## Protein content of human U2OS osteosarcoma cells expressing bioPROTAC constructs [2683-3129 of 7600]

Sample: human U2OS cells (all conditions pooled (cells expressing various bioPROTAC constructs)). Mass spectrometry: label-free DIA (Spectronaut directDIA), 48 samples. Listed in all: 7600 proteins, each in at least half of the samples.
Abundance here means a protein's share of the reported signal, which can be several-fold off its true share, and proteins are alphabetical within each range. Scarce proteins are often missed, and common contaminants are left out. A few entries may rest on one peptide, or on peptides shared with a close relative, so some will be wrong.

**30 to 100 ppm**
- AAMDC Mth938 domain-containing protein [Q9H7C9]
- ABCF3 ATP-binding cassette sub-family F member 3 [Q9NUQ8]
- ACACA Acetyl-CoA carboxylase 1 [Q13085]
- AGRN Agrin [O00468]
- AKAP8L A-kinase anchor protein 8-like [Q9ULX6]
- ALG8 Dolichyl pyrophosphate Glc1Man9GlcNAc2 alpha-1,3-glucosyltransferase [Q9BVK2]
- ANKRD17 Ankyrin repeat domain-containing protein 17 [O75179]
- APOE Apolipoprotein E [P02649]
- ARHGAP17 Rho GTPase-activating protein 17 [Q68EM7]
- ASAP1 Arf-GAP with SH3 domain, ANK repeat and PH domain-containing protein 1 [Q9ULH1]
- ASL Argininosuccinate lyase [P04424]
- CCZ1B/CCZ1 Vacuolar fusion protein CCZ1 homolog B [P86790]
- CDC42EP1 Cdc42 effector protein 1 [Q00587]
- CDCA5 Sororin [Q96FF9]
- CHMP5 Charged multivesicular body protein 5 [Q9NZZ3]
- CLIP2 CAP-Gly domain-containing linker protein 2 [Q9UDT6]
- CNOT9 CCR4-NOT transcription complex subunit 9 [Q92600]
- COL12A1 Collagen alpha-1(XII) chain [Q99715]
- COX7A2 Cytochrome c oxidase subunit 7A2, mitochondrial [P14406]
- CPA4 Carboxypeptidase A4 [Q9UI42]
- CYCS Cytochrome c [P99999]
- DCUN1D1 DCN1-like protein 1 [Q96GG9]
- DNAJA3 DnaJ homolog subfamily A member 3, mitochondrial [Q96EY1]
- EXOC3 Exocyst complex component 3 [O60645]
- FAM133B/FAM133A Protein FAM133B [Q5BKY9]
- FAM136A Protein FAM136A [Q96C01]
- FARP2 FERM, ARHGEF and pleckstrin domain-containing protein 2 [O94887]
- FLOT2 Flotillin-2 [Q14254]
- GGA1 ADP-ribosylation factor-binding protein GGA1 [Q9UJY5]
- GNE Bifunctional UDP-N-acetylglucosamine 2-epimerase/N-acetylmannosamine kinase [Q9Y223]
- GOLGA3 Golgin subfamily A member 3 [Q08378]
- GTF3C2 General transcription factor 3C polypeptide 2 [Q8WUA4]
- HCCS Holocytochrome c-type synthase [P53701]
- HEXA Beta-hexosaminidase subunit alpha [P06865]
- HLTF Helicase-like transcription factor [Q14527]
- HMBS Porphobilinogen deaminase [P08397]
- IMP3 U3 small nucleolar ribonucleoprotein protein IMP3 [Q9NV31]
- IMP4 U3 small nucleolar ribonucleoprotein protein IMP4 [Q96G21]
- KIF15 Kinesin-like protein KIF15 [Q9NS87]
- LCP1 Plastin-2 [P13796]
- MAPK8 Mitogen-activated protein kinase 8 [P45983]
- MBD2 Methyl-CpG-binding domain protein 2 [Q9UBB5]
- MDN1 Midasin [Q9NU22]
- MORF4L2 Mortality factor 4-like protein 2 [Q15014]
- MTA3 Metastasis-associated protein MTA3 [Q9BTC8]
- MYDGF Myeloid-derived growth factor [Q969H8]
- MYH7/MYH6 Myosin-7 [P12883]
- MZT2B/MZT2A Mitotic-spindle organizing protein 2B [Q6NZ67]
- NAV3 Neuron navigator 3 [Q8IVL0]
- NGDN Neuroguidin [Q8NEJ9]
- NOL3 Nucleolar protein 3 [O60936]
- NSRP1 Nuclear speckle splicing regulatory protein 1 [Q9H0G5]
- NXN Nucleoredoxin [Q6DKJ4]
- OTUD6B Deubiquitinase OTUD6B [Q8N6M0]
- OTULIN Ubiquitin thioesterase otulin [Q96BN8]
- PHF6 PHD finger protein 6 [Q8IWS0]
- PIK3C3 Phosphatidylinositol 3-kinase catalytic subunit type 3 [Q8NEB9]
- PITPNA Phosphatidylinositol transfer protein alpha isoform [Q00169]
- PPP4R3B Serine/threonine-protein phosphatase 4 regulatory subunit 3B [Q5MIZ7]
- PRIM2 DNA primase large subunit [P49643]
- PTPRF Receptor-type tyrosine-protein phosphatase F [P10586]
- RAB34 Ras-related protein Rab-34 [Q9BZG1]
- RAB5A Ras-related protein Rab-5A [P20339]
- RALBP1 RalA-binding protein 1 [Q15311]
- RAVER1 Ribonucleoprotein PTB-binding 1 [Q8IY67]
- RBBP9 Serine hydrolase RBBP9 [O75884]
- RBM6 RNA-binding protein 6 [P78332]
- RBM7 RNA-binding protein 7 [Q9Y580]
- RHOT2 Mitochondrial Rho GTPase 2 [Q8IXI1]
- RIF1 Telomere-associated protein RIF1 [Q5UIP0]
- RMDN3 Regulator of microtubule dynamics protein 3 [Q96TC7]
- RNF181 E3 ubiquitin-protein ligase RNF181 [Q9P0P0]
- RP9 Retinitis pigmentosa 9 protein [Q8TA86]
- RPF2 Ribosome production factor 2 homolog [Q9H7B2]
- RPRD1A Regulation of nuclear pre-mRNA domain-containing protein 1A [Q96P16]
- RPS19BP1 Active regulator of SIRT1 [Q86WX3]
- RSF1 Remodeling and spacing factor 1 [Q96T23]
- RUFY1 RUN and FYVE domain-containing protein 1 [Q96T51]
- RUNX1 Runt-related transcription factor 1 [Q01196]
- SAR1A Small COPII coat GTPase SAR1A [Q9NR31]
- SCAF8 SR-related and CTD-associated factor 8 [Q9UPN6]
- SEPTIN10 Septin-10 [Q9P0V9]
- SKIC3 Superkiller complex protein 3 [Q6PGP7]
- SMARCAD1 SWI/SNF-related matrix-associated actin-dependent regulator of chromatin subfamily A containing DEAD/H box 1 [Q9H4L7]
- SMN1 Survival motor neuron protein [Q16637]
- STX5 Syntaxin-5 [Q13190]
- STX8 Syntaxin-8 [Q9UNK0]
- SULT1A1 Sulfotransferase 1A1 [P50225]
- SWAP70 Switch-associated protein 70 [Q9UH65]
- SYNRG Synergin gamma [Q9UMZ2]
- THOC3 THO complex subunit 3 [Q96J01]
- TLN2 Talin-2 [Q9Y4G6]
- TP53I11 Tumor protein p53-inducible protein 11 [O14683]
- TRIM21 E3 ubiquitin-protein ligase TRIM21 [P19474]
- TRIR Telomerase RNA component interacting RNase [Q9BQ61]
- UBAC2 Ubiquitin-associated domain-containing protein 2 [Q8NBM4]
- UBIAD1 UbiA prenyltransferase domain-containing protein 1 [Q9Y5Z9]
- UNC13D Protein unc-13 homolog D [Q70J99]
- UTP4 U3 small nucleolar RNA-associated protein 4 homolog [Q969X6]
- VPS29 Vacuolar protein sorting-associated protein 29 [Q9UBQ0]
- ZNF274 Neurotrophin receptor-interacting factor homolog [Q96GC6]

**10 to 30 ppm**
- AARSD1 Alanyl-tRNA editing protein Aarsd1 [Q9BTE6]
- ACSL1 Long-chain-fatty-acid--CoA ligase 1 [P33121]
- ACTR10 Actin-related protein 10 [Q9NZ32]
- ACTR1B Beta-centractin [P42025]
- ADPGK ADP-dependent glucokinase [Q9BRR6]
- AFDN Afadin [P55196]
- AJUBA LIM domain-containing protein ajuba [Q96IF1]
- ALDH1A2 Retinal dehydrogenase 2 [O94788]
- ALDH3A2 Aldehyde dehydrogenase family 3 member A2 [P51648]
- ALDOC Fructose-bisphosphate aldolase C [P09972]
- ALG2 Alpha-1,3/1,6-mannosyltransferase ALG2 [Q9H553]
- ANKLE2 Ankyrin repeat and LEM domain-containing protein 2 [Q86XL3]
- ANKRD28 Serine/threonine-protein phosphatase 6 regulatory ankyrin repeat subunit A [O15084]
- ANXA4 Annexin A4 [P09525]
- AP1S1 AP-1 complex subunit sigma-1A [P61966]
- AP3D1 AP-3 complex subunit delta-1 [O14617]
- APP Amyloid-beta precursor protein [P05067]
- ARG2 Arginase-2, mitochondrial [P78540]
- ARHGEF1 Rho guanine nucleotide exchange factor 1 [Q92888]
- ARID1B AT-rich interactive domain-containing protein 1B [Q8NFD5]
- ARIH1 E3 ubiquitin-protein ligase ARIH1 [Q9Y4X5]
- ARL6IP4 ADP-ribosylation factor-like protein 6-interacting protein 4 [Q66PJ3]
- ARMC6 Armadillo repeat-containing protein 6 [Q6NXE6]
- ASDURF ASNSD1 upstream open reading frame protein [L0R819]
- ATP5MJ ATP synthase F(0) complex subunit j, mitochondrial [P56378]
- ATP6V1F V-type proton ATPase subunit F [Q16864]
- ATXN2 Ataxin-2 [Q99700]
- AVL9 Late secretory pathway protein AVL9 homolog [Q8NBF6]
- BARGIN/SH3BP1 Bargin [Q6ZT62]
- BBS7 BBSome complex member BBS7 [Q8IWZ6]
- BID BH3-interacting domain death agonist [P55957]
- BIRC6 Dual E2 ubiquitin-conjugating enzyme/E3 ubiquitin-protein ligase BIRC6 [Q9NR09]
- BLOC1S3 Biogenesis of lysosome-related organelles complex 1 subunit 3 [Q6QNY0]
- BPNT1 3'(2'),5'-bisphosphate nucleotidase 1 [O95861]
- BRD2 Bromodomain-containing protein 2 [P25440]
- BRD8 Bromodomain-containing protein 8 [Q9H0E9]
- BUD13 BUD13 homolog [Q9BRD0]
- C18orf32 UPF0729 protein C18orf32 [Q8TCD1]
- C8orf33 UPF0488 protein C8orf33 [Q9H7E9]
- CAMK2G Calcium/calmodulin-dependent protein kinase type II subunit gamma [Q13555]
- CAPG Macrophage-capping protein [P40121]
- CASP8AP2 CASP8-associated protein 2 [Q9UKL3]
- CCDC25 Coiled-coil domain-containing protein 25 [Q86WR0]
- CCDC50 Coiled-coil domain-containing protein 50 [Q8IVM0]
- CCDC93 Coiled-coil domain-containing protein 93 [Q567U6]
- CCDC9B Coiled-coil domain-containing protein 9B [Q6ZUT6]
- CDCA3 Cell division cycle-associated protein 3 [Q99618]
- CEBPB CCAAT/enhancer-binding protein beta [P17676]
- CERS6 Ceramide synthase 6 [Q6ZMG9]
- CES4A Carboxylesterase 4A [Q5XG92]
- CHD1L Chromodomain-helicase-DNA-binding protein 1-like [Q86WJ1]
- CHTOP Chromatin target of PRMT1 protein [Q9Y3Y2]
- CLPTM1L Lipid scramblase CLPTM1L [Q96KA5]
- CNIH4 Protein cornichon homolog 4 [Q9P003]
- COL4A2 Collagen alpha-2(IV) chain [P08572]
- COMMD9 COMM domain-containing protein 9 [Q9P000]
- COX16 Cytochrome c oxidase assembly protein COX16 homolog, mitochondrial [Q9P0S2]
- COX20 Cytochrome c oxidase assembly protein COX20, mitochondrial [Q5RI15]
- COX6B1 Cytochrome c oxidase subunit 6B1 [P14854]
- COX7A2L Cytochrome c oxidase subunit 7A2-like, mitochondrial [O14548]
- CPSF4 Cleavage and polyadenylation specificity factor subunit 4 [O95639]
- CPSF6 Cleavage and polyadenylation specificity factor subunit 6 [Q16630]
- CTH Cystathionine gamma-lyase [P32929]
- CTNNAL1 Alpha-catulin [Q9UBT7]
- DAPK3 Death-associated protein kinase 3 [O43293]
- DAXX Death domain-associated protein 6 [Q9UER7]
- DCBLD2 Discoidin, CUB and LCCL domain-containing protein 2 [Q96PD2]
- DDI2 Protein DDI1 homolog 2 [Q5TDH0]
- DDX41 Probable ATP-dependent RNA helicase DDX41 [Q9UJV9]
- DERA Deoxyribose-phosphate aldolase [Q9Y315]
- DHPS Deoxyhypusine synthase [P49366]
- DMAC2L ATP synthase subunit s, mitochondrial [Q99766]
- DNAJB2 DnaJ homolog subfamily B member 2 [P25686]
- DNAJC24 DnaJ homolog subfamily C member 24 [Q6P3W2]
- DNTTIP1 Deoxynucleotidyltransferase terminal-interacting protein 1 [Q9H147]
- DOHH Deoxyhypusine hydroxylase [Q9BU89]
- ELOA Elongin-A [Q14241]
- ELOF1 Transcription elongation factor 1 homolog [P60002]
- EMC8 ER membrane protein complex subunit 8 [O43402]
- EMG1 Ribosomal RNA small subunit methyltransferase NEP1 [Q92979]
- ERAL1 GTPase Era, mitochondrial [O75616]
- ERCC6L DNA excision repair protein ERCC-6-like [Q2NKX8]
- EXOSC1 Exosome complex component CSL4 [Q9Y3B2]
- EXOSC7 Exosome complex component RRP42 [Q15024]
- FAM32A Protein FAM32A [Q9Y421]
- FBXO42 F-box only protein 42 [Q6P3S6]
- FKBP8 Peptidyl-prolyl cis-trans isomerase FKBP8 [Q14318]
- FMR1 Fragile X messenger ribonucleoprotein 1 [Q06787]
- FOXK2 Forkhead box protein K2 [Q01167]
- FTL Ferritin light chain [P02792]
- GAPVD1 GTPase-activating protein and VPS9 domain-containing protein 1 [Q14C86]
- GBA1 Lysosomal acid glucosylceramidase [P04062]
- GCA Grancalcin [P28676]
- GEMIN2 Gem-associated protein 2 [O14893]
- GEMIN6 Gem-associated protein 6 [Q8WXD5]
- GET4 Golgi to ER traffic protein 4 homolog [Q7L5D6]
- GGCX Vitamin K-dependent gamma-carboxylase [P38435]
- GMDS GDP-mannose 4,6 dehydratase [O60547]
- GNPNAT1 Glucosamine 6-phosphate N-acetyltransferase [Q96EK6]
- GOLGA4 Golgin subfamily A member 4 [Q13439]
- GORASP2 Golgi reassembly-stacking protein 2 [Q9H8Y8]
- GPATCH11 G patch domain-containing protein 11 [Q8N954]
- GPRIN1 G protein-regulated inducer of neurite outgrowth 1 [Q7Z2K8]
- GPS2 G protein pathway suppressor 2 [Q13227]
- GUSB Beta-glucuronidase [P08236]
- GYG1 Glycogenin-1 [P46976]
- HAX1 HCLS1-associated protein X-1 [O00165]
- HBS1L HBS1-like protein [Q9Y450]
- HDHD2 Haloacid dehalogenase-like hydrolase domain-containing protein 2 [Q9H0R4]
- HERC4 Probable E3 ubiquitin-protein ligase HERC4 [Q5GLZ8]
- HIBCH 3-hydroxyisobutyryl-CoA hydrolase, mitochondrial [Q6NVY1]
- HINT2 Adenosine 5'-monophosphoramidase HINT2 [Q9BX68]
- HMG20A High mobility group protein 20A [Q9NP66]
- HMGN1 Non-histone chromosomal protein HMG-14 [P05114]
- HNRNPLL Heterogeneous nuclear ribonucleoprotein L-like [Q8WVV9]
- HOMER3 Homer protein homolog 3 [Q9NSC5]
- HOOK3 Protein Hook homolog 3 [Q86VS8]
- HPCAL4 Hippocalcin-like protein 4 [Q9UM19]
- HRAS GTPase HRas [P01112]
- HSF1 Heat shock factor protein 1 [Q00613]
- IAH1 Isoamyl acetate-hydrolyzing esterase 1 homolog [Q2TAA2]
- ID1 DNA-binding protein inhibitor ID-1 [P41134]
- INF2 Inverted formin-2 [Q27J81]
- INTS1 Integrator complex subunit 1 [Q8N201]
- INTS7 Integrator complex subunit 7 [Q9NVH2]
- IQGAP3 Ras GTPase-activating-like protein IQGAP3 [Q86VI3]
- ISCA2 Iron-sulfur cluster assembly 2 homolog, mitochondrial [Q86U28]
- ISCU Iron-sulfur cluster assembly enzyme ISCU [Q9H1K1]
- ISOC1 Isochorismatase domain-containing protein 1 [Q96CN7]
- ITGA5 Integrin alpha-5 [P08648]
- KIAA0930 Uncharacterized protein KIAA0930 [Q6ICG6]
- KIF22 Kinesin-like protein KIF22 [Q14807]
- LAMB3 Laminin subunit beta-3 [Q13751]
- LAMTOR3 Ragulator complex protein LAMTOR3 [Q9UHA4]
- LARP7 La-related protein 7 [Q4G0J3]
- LEMD3 Inner nuclear membrane protein Man1 [Q9Y2U8]
- LGALSL Galectin-related protein [Q3ZCW2]
- LHPP Phospholysine phosphohistidine inorganic pyrophosphate phosphatase [Q9H008]
- LLPH Protein LLP homolog [Q9BRT6]
- LSM14A Protein LSM14 homolog A [Q8ND56]
- LSR Lipolysis-stimulated lipoprotein receptor [Q86X29]
- LTV1 Protein LTV1 homolog [Q96GA3]
- LZTFL1 Leucine zipper transcription factor-like protein 1 [Q9NQ48]
- MACROH2A2 Core histone macro-H2A.2 [Q9P0M6]
- MAFG Transcription factor MafG [O15525]
- MAK16 Protein MAK16 homolog [Q9BXY0]
- MAOA Amine oxidase [flavin-containing] A [P21397]
- MAP2K2 Dual specificity mitogen-activated protein kinase kinase 2 [P36507]
- MAP3K20 Mitogen-activated protein kinase kinase kinase 20 [Q9NYL2]
- MAP3K7CL MAP3K7 C-terminal-like protein [P57077]
- MAP4K4 Mitogen-activated protein kinase kinase kinase kinase 4 [O95819]
- MED17 Mediator of RNA polymerase II transcription subunit 17 [Q9NVC6]
- MED28 Mediator of RNA polymerase II transcription subunit 28 [Q9H204]
- METTL26 Methyltransferase-like 26 [Q96S19]
- METTL3 N(6)-adenosine-methyltransferase catalytic subunit METTL3 [Q86U44]
- MFAP1 Microfibrillar-associated protein 1 [P55081]
- MGST2 Microsomal glutathione S-transferase 2 [Q99735]
- MIA2 Melanoma inhibitory activity protein 2 [Q96PC5]
- MORC2 ATPase MORC2 [Q9Y6X9]
- MORF4L1 Mortality factor 4-like protein 1 [Q9UBU8]
- MPG DNA-3-methyladenine glycosylase [P29372]
- MRPL10 Large ribosomal subunit protein uL10m [Q7Z7H8]
- MRPL27 Large ribosomal subunit protein bL27m [Q9P0M9]
- MRPL28 Large ribosomal subunit protein bL28m [Q13084]
- MRPS15 Small ribosomal subunit protein uS15m [P82914]
- MRPS5 Small ribosomal subunit protein uS5m [P82675]
- MRTFA Myocardin-related transcription factor A [Q969V6]
- MSL3 MSL complex subunit 3 [Q8N5Y2]
- MSRB3 Methionine-R-sulfoxide reductase B3 [Q8IXL7]
- MTX2 Metaxin-2 [O75431]
- MVD Diphosphomevalonate decarboxylase [P53602]
- NCBP3 Nuclear cap-binding protein subunit 3 [Q53F19]
- NDE1 Nuclear distribution protein nudE homolog 1 [Q9NXR1]
- NDUFA12 NADH dehydrogenase [ubiquinone] 1 alpha subcomplex subunit 12 [Q9UI09]
- NDUFA13 NADH dehydrogenase [ubiquinone] 1 alpha subcomplex subunit 13 [Q9P0J0]
- NDUFA7 NADH dehydrogenase [ubiquinone] 1 alpha subcomplex subunit 7 [O95182]
- NDUFA8 NADH dehydrogenase [ubiquinone] 1 alpha subcomplex subunit 8 [P51970]
- NDUFB6 NADH dehydrogenase [ubiquinone] 1 beta subcomplex subunit 6 [O95139]
- NEDD4L E3 ubiquitin-protein ligase NEDD4-like [Q96PU5]
- NEK7 Serine/threonine-protein kinase Nek7 [Q8TDX7]
- NEK9 Serine/threonine-protein kinase Nek9 [Q8TD19]
- NELFA Negative elongation factor A [Q9H3P2]
- NFIC Nuclear factor 1 C-type [P08651]
- NLE1 Notchless protein homolog 1 [Q9NVX2]
- NOPCHAP1 NOP protein chaperone 1 [Q8N5I9]
- NOTCH1 Neurogenic locus notch homolog protein 1 [P46531]
- NSL1 Kinetochore-associated protein NSL1 homolog [Q96IY1]
- NSMCE3 Non-structural maintenance of chromosomes element 3 homolog [Q96MG7]
- NT5C3A Cytosolic 5'-nucleotidase 3A [Q9H0P0]
- NTMT1 N-terminal Xaa-Pro-Lys N-methyltransferase 1 [Q9BV86]
- NUCKS1 Nuclear ubiquitous casein and cyclin-dependent kinase substrate 1 [Q9H1E3]
- NUP214 Nuclear pore complex protein Nup214 [P35658]
- NUP37 Nucleoporin Nup37 [Q8NFH4]
- NUSAP1 Nucleolar and spindle-associated protein 1 [Q9BXS6]
- ORC4 Origin recognition complex subunit 4 [O43929]
- OSBPL10 Oxysterol-binding protein-related protein 10 [Q9BXB5]
- PAM16 Mitochondrial import inner membrane translocase subunit TIM16 [Q9Y3D7]
- PCM1 Pericentriolar material 1 protein [Q15154]
- PDCL Phosducin-like protein [Q13371]
- PDIA5 Protein disulfide-isomerase A5 [Q14554]
- PEF1 Peflin [Q9UBV8]
- PEX5 Peroxisomal targeting signal 1 receptor [P50542]
- PFKM ATP-dependent 6-phosphofructokinase, muscle type [P08237]
- PHF23 PHD finger protein 23 [Q9BUL5]
- PHLDB2 Pleckstrin homology-like domain family B member 2 [Q86SQ0]
- PI4K2A Phosphatidylinositol 4-kinase type 2-alpha [Q9BTU6]
- PITHD1 PITH domain-containing protein 1 [Q9GZP4]
- PKN1 Serine/threonine-protein kinase N1 [Q16512]
- PLAU Urokinase-type plasminogen activator [P00749]
- PLD3 5'-3' exonuclease PLD3 [Q8IV08]
- PLEKHA5 Pleckstrin homology domain-containing family A member 5 [Q9HAU0]
- PLEKHG3 Pleckstrin homology domain-containing family G member 3 [A1L390]
- PMS2 Mismatch repair endonuclease PMS2 [P54278]
- PNO1 RNA-binding protein PNO1 [Q9NRX1]
- POLDIP3 Polymerase delta-interacting protein 3 [Q9BY77]
- POLR3C DNA-directed RNA polymerase III subunit RPC3 [Q9BUI4]
- POP4 Ribonuclease P protein subunit p29 [O95707]
- PPFIA1 Liprin-alpha-1 [Q13136]
- PPP4R2 Serine/threonine-protein phosphatase 4 regulatory subunit 2 [Q9NY27]
- PPP6R1 Serine/threonine-protein phosphatase 6 regulatory subunit 1 [Q9UPN7]
- PPT1 Palmitoyl-protein thioesterase 1 [P50897]
- PRKD3 Serine/threonine-protein kinase D3 [O94806]
- PROCR Endothelial protein C receptor [Q9UNN8]
- PRPS1 Ribose-phosphate pyrophosphokinase 1 [P60891]
- PRRC2A Protein PRRC2A [P48634]
- PSMG2 Proteasome assembly chaperone 2 [Q969U7]
- RAB35 Ras-related protein Rab-35 [Q15286]
- RABAC1 Prenylated Rab acceptor protein 1 [Q9UI14]
- RABGGTB Geranylgeranyl transferase type-2 subunit beta [P53611]
- RBFOX2 RNA binding protein fox-1 homolog 2 [O43251]
- RBM19 Probable RNA-binding protein 19 [Q9Y4C8]
- RBM5 RNA-binding protein 5 [P52756]
- RCOR3 REST corepressor 3 [Q9P2K3]
- RDH14 Retinol dehydrogenase 14 [Q9HBH5]
- RECQL4 ATP-dependent DNA helicase Q4 [O94761]
- REXO4 RNA exonuclease 4 [Q9GZR2]
- RIGI Antiviral innate immune response receptor RIG-I [O95786]
- RIPK1 Receptor-interacting serine/threonine-protein kinase 1 [Q13546]
- RNASEH2A Ribonuclease H2 subunit A [O75792]
- RNASEH2C Ribonuclease H2 subunit C [Q8TDP1]
- RNF167 E3 ubiquitin-protein ligase RNF167 [Q9H6Y7]
- RNF25 E3 ubiquitin-protein ligase RNF25 [Q96BH1]
- RP2 Protein XRP2 [O75695]
- RPAP1 RNA polymerase II-associated protein 1 [Q9BWH6]
- RPS23 Small ribosomal subunit protein uS12 [P62266]
- RPS6KA4 Ribosomal protein S6 kinase alpha-4 [O75676]
- RPS6KB1 Ribosomal protein S6 kinase beta-1 [P23443]
- RTN3 Reticulon-3 [O95197]
- RYBP RING1 and YY1-binding protein [Q8N488]
- SAMM50 Sorting and assembly machinery component 50 homolog [Q9Y512]
- SAP18 Histone deacetylase complex subunit SAP18 [O00422]
- SCAF1 Splicing factor, arginine/serine-rich 19 [Q9H7N4]
- SCAF11 Protein SCAF11 [Q99590]
- SDE2 Splicing regulator SDE2 [Q6IQ49]
- SELENOH Selenoprotein H [Q8IZQ5]
- SEPTIN6 Septin-6 [Q14141]
- SETD3 Actin-histidine N-methyltransferase [Q86TU7]
- SHCBP1 SHC SH2 domain-binding protein 1 [Q8NEM2]
- SIPA1L1 Signal-induced proliferation-associated 1-like protein 1 [O43166]
- SKIL Ski-like protein [P12757]
- SLC39A10 Zinc transporter ZIP10 [Q9ULF5]
- SLC7A1 High affinity cationic amino acid transporter 1 [P30825]
- SMAP1 Stromal membrane-associated protein 1 [Q8IYB5]
- SMARCA4 SWI/SNF-related matrix-associated actin-dependent regulator of chromatin subfamily A member 4 [P51532]
- SMARCD1 SWI/SNF-related matrix-associated actin-dependent regulator of chromatin subfamily D member 1 [Q96GM5]
- SMG9 Nonsense-mediated mRNA decay factor SMG9 [Q9H0W8]
- SMPD4 Sphingomyelin phosphodiesterase 4 [Q9NXE4]
- SNRNP27 U4/U6.U5 small nuclear ribonucleoprotein 27 kDa protein [Q8WVK2]
- SNUPN Snurportin-1 [O95149]
- SNX27 Sorting nexin-27 [Q96L92]
- SORBS3 Vinexin [O60504]
- SOX9 Transcription factor SOX-9 [P48436]
- SP1 Transcription factor Sp1 [P08047]
- SPAG7 Sperm-associated antigen 7 [O75391]
- SPIRE1 Protein spire homolog 1 [Q08AE8]
- SRPK2 SRSF protein kinase 2 [P78362]
- STAG1 Cohesin subunit SA-1 [Q8WVM7]
- STAG2 Cohesin subunit SA-2 [Q8N3U4]
- STAMBP STAM-binding protein [O95630]
- STARD13 StAR-related lipid transfer protein 13 [Q9Y3M8]
- STARD3NL STARD3 N-terminal-like protein [O95772]
- STAU2 Double-stranded RNA-binding protein Staufen homolog 2 [Q9NUL3]
- STEAP3 Metalloreductase STEAP3 [Q658P3]
- STEEP1 STING ER exit protein [Q9H5V9]
- STIM2 Stromal interaction molecule 2 [Q9P246]
- STK4 Serine/threonine-protein kinase 4 [Q13043]
- STRN3 Striatin-3 [Q13033]
- STUB1 E3 ubiquitin-protein ligase CHIP [Q9UNE7]
- STX18 Syntaxin-18 [Q9P2W9]
- SUGP2 SURP and G-patch domain-containing protein 2 [Q8IX01]
- SUPT6H Transcription elongation factor SPT6 [Q7KZ85]
- SYNGR1 Synaptogyrin-1 [O43759]
- TARDBP TAR DNA-binding protein 43 [Q13148]
- TBRG4 FAST kinase domain-containing protein 4 [Q969Z0]
- TCF20 Transcription factor 20 [Q9UGU0]
- TCP11L1 T-complex protein 11-like protein 1 [Q9NUJ3]
- THBS1 Thrombospondin-1 [P07996]
- THOC5 THO complex subunit 5 [Q13769]
- THOC7 THO complex subunit 7 [Q6I9Y2]
- THUMPD1 THUMP domain-containing protein 1 [Q9NXG2]
- TIMM13 Mitochondrial import inner membrane translocase subunit Tim13 [Q9Y5L4]
- TJAP1 Tight junction-associated protein 1 [Q5JTD0]
- TKFC Triokinase/FMN cyclase [Q3LXA3]
- TLE3 Transducin-like enhancer protein 3 [Q04726]
- TM9SF3 Transmembrane 9 superfamily member 3 [Q9HD45]
- TMED1 Transmembrane emp24 domain-containing protein 1 [Q13445]
- TMEM109 Voltage-gated monoatomic cation channel TMEM109 [Q9BVC6]
- TMEM30A Cell cycle control protein 50A [Q9NV96]
- TMEM65 Transmembrane protein 65 [Q6PI78]
- TMUB1 Transmembrane and ubiquitin-like domain-containing protein 1 [Q9BVT8]
- TMUB2 Transmembrane and ubiquitin-like domain-containing protein 2 [Q71RG4]
- TMX2 Thioredoxin-related transmembrane protein 2 [Q9Y320]
- TOX4 TOX high mobility group box family member 4 [O94842]
- TRIM47 E3 ubiquitin-protein ligase TRIM47 [Q96LD4]
- TSC22D1 TSC22 domain family protein 1 [Q15714]
- TSR1 Pre-rRNA-processing protein TSR1 homolog [Q2NL82]
- TTC27 Tetratricopeptide repeat protein 27 [Q6P3X3]
- TTF2 Transcription termination factor 2 [Q9UNY4]
- TUBGCP3 Gamma-tubulin complex component 3 [Q96CW5]
- TXN2 Thioredoxin, mitochondrial [Q99757]
- UAP1L1 UDP-N-acetylhexosamine pyrophosphorylase-like protein 1 [Q3KQV9]
- UBXN7 UBX domain-containing protein 7 [O94888]
- USP16 Ubiquitin carboxyl-terminal hydrolase 16 [Q9Y5T5]
- USP22 Ubiquitin carboxyl-terminal hydrolase 22 [Q9UPT9]
- USP3 Ubiquitin carboxyl-terminal hydrolase 3 [Q9Y6I4]
- USP6NL USP6 N-terminal-like protein [Q92738]
- UTP25 U3 small nucleolar RNA-associated protein 25 homolog [Q68CQ4]
- UTRN Utrophin [P46939]
- VAC14 Protein VAC14 homolog [Q08AM6]
- VAMP7 Vesicle-associated membrane protein 7 [P51809]
- VIPAS39 Spermatogenesis-defective protein 39 homolog [Q9H9C1]
- VIRMA Protein virilizer homolog [Q69YN4]
- VKORC1L1 Vitamin K epoxide reductase complex subunit 1-like protein 1 [Q8N0U8]
- VPS72 Vacuolar protein sorting-associated protein 72 homolog [Q15906]
- VTI1B Vesicle transport through interaction with t-SNAREs homolog 1B [Q9UEU0]
- WASHC5 WASH complex subunit 5 [Q12768]
- WDR48 WD repeat-containing protein 48 [Q8TAF3]
- WRNIP1 ATPase WRNIP1 [Q96S55]
- WWTR1 WW domain-containing transcription regulator protein 1 [Q9GZV5]
- XPO7 Exportin-7 [Q9UIA9]
- YES1 Tyrosine-protein kinase Yes [P07947]
- ZC3H4 Zinc finger CCCH domain-containing protein 4 [Q9UPT8]
- ZMYM2 Zinc finger MYM-type protein 2 [Q9UBW7]
- ZNF593 Zinc finger protein 593 [O00488]
- ZNF598 E3 ubiquitin-protein ligase ZNF598 [Q86UK7]
- ZNF609 Zinc finger protein 609 [O15014]